**Polar metabolites detected in honey bee eggs from a second British Columbia apiary in mid-May (positive-mode LC-MS)**

In May 2021, young upright eggs were taken from queens in field colonies kept by a British Columbia beekeeper, ten eggs per tube, and frozen on dry ice. Polar metabolites were separated from lipids by a methanol/MTBE two-phase extraction. They were then measured by reversed-phase LC-MS in positive ion mode. Identifications rest on database matching and should be treated as tentative.

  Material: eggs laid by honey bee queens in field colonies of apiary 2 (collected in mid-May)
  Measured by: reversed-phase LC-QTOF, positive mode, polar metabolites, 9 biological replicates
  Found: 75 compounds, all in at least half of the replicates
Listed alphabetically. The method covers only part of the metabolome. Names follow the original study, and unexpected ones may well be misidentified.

  1-Aminocyclopropane-1-carboxylic acid
  2-Amino-1-phenylethanol
  2-Deoxy-2,3-dehydro-N-acetylneuraminic acid
  3'-AMP
  3-Hydroxyproline
  4-Guanidinobutyric acid
  4-Hydroxybenzaldehyde
  5-Aminopentanoic acid
  8-Hydroxy-2'-deoxyguanosine
  8-Oxo-dGMP
  Aminoisobutyric acid
  Anserine
  Arabitol
  Betaine
  CDP-choline
  Cinnamic acid
  Citrulline
  Cysteine-glutathione disulfide
  Deoxyadenosine
  Deoxyfructosyllysine
  Dimethylarginine
  Fructosyl-proline
  Galactose
  gamma-Glutamylglutamine
  Glutamylarginine
  Glutamylaspartic acid
  Glutamylphenylalanine
  Glycerophosphocholine
  Hexadecenoic acid
  Hexose phosphate
  Hydroxycinnamic acid
  Hypoxanthine
  Imidazolepropionic acid
  Isoleucine
  Isorhamnetin 3-rutinoside
  Kaempferol 3-glucoside-3''-rhamnoside
  Kaempferol 3-O-rhamnopyranosyl(1-2)-galactopyranoside-7-O-glucopyranoside
  Kestose
  LPC 18:1
  Lysine
  Lysylthreonine
  Melibiose
  Methionine
  Methylxanthine
  myo-Inositol
  N-Fructosyltyrosine
  N-Oleoyltyrosine
  N6,N6,N6-Trimethyllysine
  N6,N6-Dimethyllysine
  N6-Methyllysine
  N6-Succinyladenosine
  NAD+
  Nicotinic acid
  Peltatoside
  Phosphoarginine
  Phosphocholine
  Pipecolic acid
  Proline
  S-Adenosylmethionine
  S-Methylmethionine
  Serine
  Sorbitol
  Soyasaponin I
  Spermidine
  Spermine
  Stachyose
  Sucrose
  Threonine
  Thymine
  Trigonelline
  UDP
  Uracil
  Urocanic acid
  Valylglutamic acid
  Valylhydroxyproline

Plant compounds such as trigonelline, flavonol glycosides and the sugars kestose, stachyose and melibiose sit alongside the egg's own amino acids, polyamines and nucleotide metabolites. The plant compounds probably reflect the queen's diet, which workers make from pollen and nectar.